## Bacillus subtilis Motility protein B (motB)

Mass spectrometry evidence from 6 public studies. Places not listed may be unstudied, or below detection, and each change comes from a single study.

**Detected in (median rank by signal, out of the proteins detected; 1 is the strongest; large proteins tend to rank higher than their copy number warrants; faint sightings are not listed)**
• pellicle biofilm; rank 1000 of 2500 (1 study)
• cultured cells; rank 1000 of 1700 (5 studies, 630 to 1300)

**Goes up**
• Bacillus subtilis 168 cells grown in LB | transition phase vs late exponential phase, wild type | 2.1-fold (n=4)

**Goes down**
• pellicle biofilm of Bacillus subtilis NCIB 3610 | 20 h vs 8 h of biofilm growth | 5.8-fold (n=3)
• pellicle biofilm of Bacillus subtilis NCIB 3610 | 32 h vs 8 h of biofilm growth | 14-fold (n=3)